== Cavia porcellus PITH domain-containing protein (PITHD1) [H0VCT1] ==

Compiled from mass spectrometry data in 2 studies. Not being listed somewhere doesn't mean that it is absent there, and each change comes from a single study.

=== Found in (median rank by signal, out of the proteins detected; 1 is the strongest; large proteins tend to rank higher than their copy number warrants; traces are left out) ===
* retina	no. 1600 of 6600 (1 study)
* choroid	no. 3400 of 6700 (1 study)
* sclera	no. 3500 of 6100 (1 study)

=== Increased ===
* left ventricle free wall of guinea pig hearts | aortic constriction plus isoproterenol heart failure vs sham control | 1.5-fold (n=4)